# Yarrowia lipolytica MPG1, Note:Similar to MPG1 Mannose-1-phosphate guanyltransferase (Yarrowia lipolytica (strain CLIB 122 / E 150)) [YALI_ATCC20460_C002550.1]

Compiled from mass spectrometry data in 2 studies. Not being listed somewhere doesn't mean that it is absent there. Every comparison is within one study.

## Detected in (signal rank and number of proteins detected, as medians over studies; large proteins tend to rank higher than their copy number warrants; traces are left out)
cultured cells — rank 360 of 4300 (2 studies, 300 to 420)

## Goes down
Yarrowia lipolytica W29 cells in a time-course culture; 29 h vs 8 h: 1.4x (n=2)
Yarrowia lipolytica W29 cells in a time-course culture; 50 h vs 8 h: 1.6x (n=3)